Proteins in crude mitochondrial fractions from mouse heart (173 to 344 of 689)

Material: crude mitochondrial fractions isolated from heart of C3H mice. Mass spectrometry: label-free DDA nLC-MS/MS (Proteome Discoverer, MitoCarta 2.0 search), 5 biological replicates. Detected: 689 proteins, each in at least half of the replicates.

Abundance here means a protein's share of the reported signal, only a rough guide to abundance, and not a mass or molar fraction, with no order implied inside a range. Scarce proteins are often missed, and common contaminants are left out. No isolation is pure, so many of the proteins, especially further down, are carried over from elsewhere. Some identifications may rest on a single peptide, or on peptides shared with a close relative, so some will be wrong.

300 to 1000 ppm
- Acad8 Isobutyryl-CoA dehydrogenase, mitochondrial	annotated in: mitochondrion
- Acad9 Complex I assembly factor ACAD9, mitochondrial	annotated in: mitochondrion
- Acadsb Short/branched chain specific acyl-CoA dehydrogenase, mitochondrial	annotated in: mitochondrion
- Ak2 Adenylate kinase 2, mitochondrial	annotated in: mitochondrion
- Ak3 GTP:AMP phosphotransferase AK3, mitochondrial	annotated in: mitochondrion
- Atp5f1e ATP synthase F(1) complex subunit epsilon, mitochondrial	annotated in: mitochondrion
- Atp5mj ATP synthase F(0) complex subunit j, mitochondrial	annotated in: mitochondrion
- Cbr4 3-oxoacyl-[acyl-carrier-protein] reductase	annotated in: mitochondrion
- Coq5 2-methoxy-6-polyprenyl-1,4-benzoquinol methylase, mitochondrial	annotated in: mitochondrion
- Cox6a1 Cytochrome c oxidase subunit 6A1, mitochondrial	annotated in: mitochondrion
- Cox7a2l Cytochrome c oxidase subunit 7A2-like, mitochondrial	annotated in: mitochondrion
- Echdc2 Enoyl-CoA hydratase domain-containing protein 2, mitochondrial	annotated in: mitochondrion
- Ethe1 Persulfide dioxygenase ETHE1, mitochondrial	annotated in: cytoplasm and nucleus
- Fech Ferrochelatase, mitochondrial	annotated in: mitochondrion
- Hint2 Adenosine 5'-monophosphoramidase HINT2	annotated in: mitochondrion
- Iars2 Isoleucine--tRNA ligase, mitochondrial	annotated in: mitochondrion
- Lap3 Cytosol aminopeptidase	annotated in: cytoplasm
- Macrod1 ADP-ribose glycohydrolase MACROD1	annotated in: nucleus
- Mdh1 Malate dehydrogenase, cytoplasmic	annotated in: cytoplasm and cytosol
- Mrpl12 Large ribosomal subunit protein bL12m	annotated in: mitochondrion
- Mthfd1 C-1-tetrahydrofolate synthase, cytoplasmic	annotated in: cytoplasm
- Ndufa6 NADH dehydrogenase [ubiquinone] 1 alpha subcomplex subunit 6	annotated in: mitochondrion
- Ndufb10 NADH dehydrogenase [ubiquinone] 1 beta subcomplex subunit 10	annotated in: mitochondrion
- Ndufb5 NADH dehydrogenase [ubiquinone] 1 beta subcomplex subunit 5, mitochondrial	annotated in: mitochondrion
- NP_084363 GeneID:78330 Ndufv3
- Otc Ornithine transcarbamylase, mitochondrial	annotated in: mitochondrion
- Pdk4 [Pyruvate dehydrogenase (acetyl-transferring)] kinase isozyme 4, mitochondrial	annotated in: mitochondrion
- Pitrm1 Presequence protease, mitochondrial	annotated in: mitochondrion
- Pmpcb Mitochondrial-processing peptidase subunit beta	annotated in: mitochondrion
- Rtn4ip1 NAD(P)H oxidoreductase RTN4IP1, mitochondrial	annotated in: mitochondrion
- Sardh Sarcosine dehydrogenase, mitochondrial	annotated in: mitochondrion
- Sdhc Succinate dehydrogenase cytochrome b560 subunit, mitochondrial	annotated in: mitochondrion
- Sirt5 NAD-dependent protein deacylase sirtuin-5, mitochondrial	annotated in: mitochondrion and cytoplasm
- Suclg2 Succinate--CoA ligase [GDP-forming] subunit beta, mitochondrial	annotated in: mitochondrion
- Trap1 Heat shock protein 75 kDa, mitochondrial	annotated in: mitochondrion

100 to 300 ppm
- Aadat Kynurenine/alpha-aminoadipate aminotransferase, mitochondrial	annotated in: mitochondrion
- Abcb8 Mitochondrial potassium channel ATP-binding subunit	annotated in: mitochondrion
- Abhd11 sn-1-specific diacylglycerol lipase ABHD11	annotated in: mitochondrion
- Acaa1a 3-ketoacyl-CoA thiolase A, peroxisomal	annotated in: peroxisome
- Acad11 Acyl-CoA dehydrogenase family member 11	annotated in: peroxisome and mitochondrion
- Acot9 Acyl-coenzyme A thioesterase 9, mitochondrial	annotated in: mitochondrion
- Afg1l AFG1-like ATPase	annotated in: mitochondrion
- Aldh1b1 Aldehyde dehydrogenase X, mitochondrial	annotated in: mitochondrion
- Aldh4a1 Delta-1-pyrroline-5-carboxylate dehydrogenase, mitochondrial	annotated in: mitochondrion
- Aldh5a1 Succinate-semialdehyde dehydrogenase, mitochondrial	annotated in: mitochondrion
- Amacr Alpha-methylacyl-CoA racemase	annotated in: peroxisome and mitochondrion
- Atad1 Outer mitochondrial transmembrane helix translocase	annotated in: mitochondrion and peroxisome
- Bphl Serine hydrolase BPHL	annotated in: mitochondrion
- Ccdc90b Coiled-coil domain-containing protein 90B, mitochondrial	annotated in: mitochondrion
- Cisd3 CDGSH iron-sulfur domain-containing protein 3, mitochondrial	annotated in: mitochondrion
- Clpx ATP-dependent clpX-like chaperone, mitochondrial	annotated in: mitochondrion
- Coa3 Cytochrome c oxidase assembly factor 3 homolog, mitochondrial	annotated in: mitochondrion
- Coa7 Cytochrome c oxidase assembly factor 7	annotated in: mitochondrion
- Coq3 Ubiquinone biosynthesis O-methyltransferase, mitochondrial	annotated in: mitochondrion
- Coq7 NADPH-dependent 3-demethoxyubiquinone 3-hydroxylase, mitochondrial	annotated in: mitochondrion
- Cox20 Cytochrome c oxidase assembly protein COX20, mitochondrial	annotated in: mitochondrion
- Cyb5r3 NADH-cytochrome b5 reductase 3	annotated in: endoplasmic reticulum and mitochondrion
- Dhodh Dihydroorotate dehydrogenase (quinone), mitochondrial	annotated in: mitochondrion
- Dnajc19 Mitochondrial import inner membrane translocase subunit TIM14	annotated in: mitochondrion
- Ephx2 Bifunctional epoxide hydrolase 2	annotated in: cytoplasm and peroxisome
- Fahd1 Oxaloacetate tautomerase FAHD1, mitochondrial	annotated in: mitochondrion and cytoplasm
- Fahd2a Oxaloacetate tautomerase Fahd2a, mitochondrial	annotated in: mitochondrion
- Fam162a Protein FAM162A	annotated in: mitochondrion
- Fdxr NADPH:adrenodoxin oxidoreductase, mitochondrial	annotated in: mitochondrion
- Gapdh Glyceraldehyde-3-phosphate dehydrogenase	annotated in: cytoplasm and cytosol
- Gfm1 Elongation factor G, mitochondrial	annotated in: mitochondrion
- Glrx5 Glutaredoxin-related protein 5, mitochondrial	annotated in: mitochondrion
- Grhpr Glyoxylate reductase/hydroxypyruvate reductase
- Gstz1 Maleylacetoacetate isomerase	annotated in: cytoplasm
- Hccs Holocytochrome c-type synthase	annotated in: mitochondrion and membrane
- Hmgcl Hydroxymethylglutaryl-CoA lyase, mitochondrial	annotated in: mitochondrion and peroxisome
- Iba57 Iron-sulfur cluster assembly factor IBA57, mitochondrial	annotated in: mitochondrion
- Iscu Iron-sulfur cluster assembly enzyme ISCU	annotated in: mitochondrion
- Kyat3 Kynurenine--oxoglutarate transaminase 3
- L2hgdh L-2-hydroxyglutarate dehydrogenase, mitochondrial	annotated in: mitochondrion
- Lactb2 Endoribonuclease LACTB2	annotated in: mitochondrion
- Letm1 Mitochondrial proton/calcium exchanger protein	annotated in: mitochondrion
- Lyrm4 LYR motif-containing protein 4	annotated in: mitochondrion and nucleus
- Maob Amine oxidase [flavin-containing] B	annotated in: mitochondrion
- Mcee Methylmalonyl-CoA epimerase, mitochondrial	annotated in: mitochondrion
- Mcur1 Mitochondrial calcium uniporter regulator 1	annotated in: mitochondrion
- Mlycd Malonyl-CoA decarboxylase, mitochondrial	annotated in: cytoplasm and mitochondrion
- Mpc1 Mitochondrial pyruvate carrier 1	annotated in: mitochondrion
- Mpc2 Mitochondrial pyruvate carrier 2	annotated in: mitochondrion
- Mrpl28 Large ribosomal subunit protein bL28m	annotated in: mitochondrion
- Mrpl37 Large ribosomal subunit protein mL37	annotated in: mitochondrion
- Mrpl39 Large ribosomal subunit protein mL39	annotated in: mitochondrion
- Mrpl46 Large ribosomal subunit protein mL46	annotated in: mitochondrion
- Mrpl48 Large ribosomal subunit protein mL48	annotated in: mitochondrion
- Mrrf Ribosome-recycling factor, mitochondrial	annotated in: mitochondrion
- Msrb2 Methionine-R-sulfoxide reductase B2, mitochondrial	annotated in: mitochondrion
- Mtfp1 Mitochondrial fission process protein 1	annotated in: mitochondrion
- Mtx2 Metaxin-2	annotated in: mitochondrion
- Naxd ATP-dependent (S)-NAD(P)H-hydrate dehydratase	annotated in: mitochondrion
- Naxe NAD(P)H-hydrate epimerase	annotated in: mitochondrion and secreted
- Ndufa3 NADH dehydrogenase [ubiquinone] 1 alpha subcomplex subunit 3	annotated in: mitochondrion
- Ndufaf2 NADH dehydrogenase [ubiquinone] 1 alpha subcomplex assembly factor 2	annotated in: mitochondrion
- Ndufaf3 NADH dehydrogenase [ubiquinone] 1 alpha subcomplex assembly factor 3	annotated in: nucleus and mitochondrion
- Ndufb11 NADH dehydrogenase [ubiquinone] 1 beta subcomplex subunit 11, mitochondrial	annotated in: mitochondrion
- Ndufb6 NADH dehydrogenase [ubiquinone] 1 beta subcomplex subunit 6	annotated in: mitochondrion
- Nfs1 Cysteine desulfurase	annotated in: mitochondrion
- Nfu1 NFU1 iron-sulfur cluster scaffold homolog, mitochondrial	annotated in: mitochondrion and cytoplasm
- Nit2 Omega-amidase NIT2	annotated in: cytoplasm
- NP_001074509
- NP_001177193
- NP_001185927
- NP_031599
- NP_035417
- NP_444394
- NP_765986
- NP_848914
- NP_898911
- Ociad1 OCIA domain-containing protein 1	annotated in: endosome
- Oxnad1 Oxidoreductase NAD-binding domain-containing protein 1
- Oxsm 3-oxoacyl-[acyl-carrier-protein] synthase, mitochondrial	annotated in: mitochondrion
- P4hb Protein disulfide-isomerase	annotated in: endoplasmic reticulum and melanosome
- Park7 Parkinson disease protein 7 homolog	annotated in: cell membrane and cytoplasm
- Pdk2 [Pyruvate dehydrogenase (acetyl-transferring)] kinase isozyme 2, mitochondrial	annotated in: mitochondrion
- Plpbp Pyridoxal phosphate homeostasis protein
- Pmpca Mitochondrial-processing peptidase subunit alpha	annotated in: mitochondrion
- Pnpt1 Polyribonucleotide nucleotidyltransferase 1, mitochondrial	annotated in: cytoplasm and mitochondrion
- Ptgr3 Prostaglandin reductase-3	annotated in: peroxisome
- Q8VE95 UPF0598 protein C8orf82 homolog
- Rmdn1 Regulator of microtubule dynamics protein 1	annotated in: cytoplasm and cytoskeleton
- Rps14 Small ribosomal subunit protein uS11	annotated in: cytoplasm and nucleus
- Sccpdh Saccharopine dehydrogenase-like oxidoreductase
- Sco1 Protein SCO1 homolog, mitochondrial	annotated in: mitochondrion
- Sdr39u1 Epimerase family protein SDR39U1
- Shmt2 Serine hydroxymethyltransferase, mitochondrial	annotated in: mitochondrion and cytoplasm
- Slc25a42 Mitochondrial coenzyme A transporter SLC25A42	annotated in: mitochondrion
- Smim20 Small integral membrane protein 20	annotated in: mitochondrion and secreted
- Spg7 Mitochondrial inner membrane m-AAA protease component paraplegin	annotated in: mitochondrion
- Ssbp1 Single-stranded DNA-binding protein, mitochondrial	annotated in: mitochondrion
- Suox Sulfite oxidase, mitochondrial	annotated in: mitochondrion
- Taco1 Translational activator of cytochrome c oxidase 1	annotated in: mitochondrion
- Tfam Transcription factor A, mitochondrial	annotated in: mitochondrion and nucleus
- Timm10 Mitochondrial import inner membrane translocase subunit Tim10	annotated in: mitochondrion
- Timm44 Mitochondrial import inner membrane translocase subunit TIM44	annotated in: mitochondrion
- Timm50 Mitochondrial import inner membrane translocase subunit TIM50	annotated in: mitochondrion
- Tsfm Elongation factor Ts, mitochondrial	annotated in: mitochondrion
- Tst Thiosulfate sulfurtransferase	annotated in: mitochondrion
- Txnrd2 Thioredoxin reductase 2, mitochondrial	annotated in: mitochondrion
- Uqcrh Cytochrome b-c1 complex subunit 6, mitochondrial	annotated in: mitochondrion
- Vwa8 von Willebrand factor A domain-containing protein 8	annotated in: mitochondrion

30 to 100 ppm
- Acad10 Acyl-CoA dehydrogenase family member 10
- Acp6 Lysophosphatidic acid phosphatase type 6	annotated in: mitochondrion
- Aldh1l2 Mitochondrial 10-formyltetrahydrofolate dehydrogenase	annotated in: mitochondrion
- Atp5mf ATP synthase F(0) complex subunit f, mitochondrial	annotated in: mitochondrion
- Bckdhb 2-oxoisovalerate dehydrogenase subunit beta, mitochondrial	annotated in: mitochondrion
- Chchd4 Mitochondrial intermembrane space import and assembly protein 40	annotated in: mitochondrion
- Clpp ATP-dependent Clp protease proteolytic subunit, mitochondrial	annotated in: mitochondrion
- Cyb5a Cytochrome b5	annotated in: endoplasmic reticulum and microsome membrane
- Dglucy D-glutamate cyclase, mitochondrial	annotated in: mitochondrion
- Dhtkd1 2-oxoadipate dehydrogenase complex component E1	annotated in: mitochondrion
- Dnajc11 DnaJ homolog subfamily C member 11	annotated in: mitochondrion
- Fdx1 Adrenodoxin, mitochondrial	annotated in: mitochondrion
- Fundc2 FUN14 domain-containing protein 2	annotated in: mitochondrion and nucleus
- Hdhd3 Haloacid dehalogenase-like hydrolase domain-containing protein 3
- Lactb Serine beta-lactamase-like protein LACTB, mitochondrial	annotated in: mitochondrion
- Lars2 Probable leucine--tRNA ligase, mitochondrial	annotated in: mitochondrion
- Me3 NADP-dependent malic enzyme, mitochondrial	annotated in: mitochondrion
- Mix23 Protein MIX23
- Mrpl1 Large ribosomal subunit protein uL1m	annotated in: mitochondrion
- Mrpl15 Large ribosomal subunit protein uL15m	annotated in: mitochondrion
- Mrpl3 Large ribosomal subunit protein uL3m	annotated in: mitochondrion
- Mrps22 Small ribosomal subunit protein mS22	annotated in: mitochondrion
- Mrps34 Small ribosomal subunit protein mS34	annotated in: mitochondrion
- Mtarc2 Mitochondrial amidoxime reducing component 2	annotated in: mitochondrion and peroxisome
- Pam16 Mitochondrial import inner membrane translocase subunit TIM16	annotated in: mitochondrion
- Pdk1 [Pyruvate dehydrogenase (acetyl-transferring)] kinase isozyme 1, mitochondrial	annotated in: mitochondrion
- Rps15a Small ribosomal subunit protein uS8	annotated in: cytoplasm and nucleus
- Tomm20 Mitochondrial import receptor subunit TOM20 homolog	annotated in: mitochondrion